# Bos taurus PDS5 cohesin associated factor A (PDS5A)

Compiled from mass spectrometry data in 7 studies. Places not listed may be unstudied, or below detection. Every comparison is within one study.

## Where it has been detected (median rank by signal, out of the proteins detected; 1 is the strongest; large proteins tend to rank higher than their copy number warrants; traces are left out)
peripheral blood lymphocytes [#520 of 1900 (1 study)]
MDBK cells [#1600 of 3100 (1 study)]
MDBK cells (Bos taurus with Caprine alphaherpesvirus 1) [#1600 of 3100 (1 study)]
blastocyst [#1600 of 2300 (1 study)]
testis [#2400 of 4400 (1 study)]
granulosa cells [#2400 of 4100 (1 study)]
arcuate nucleus [#3000 of 4300 (1 study)]
myoblasts [#3300 of 4800 (1 study)]

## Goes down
primary bovine myoblast lines derived from skeletal muscle and expanded in culture | conventional differentiation medium vs undifferentiated myoblasts in myoblast medium | 1.5-fold (n=2)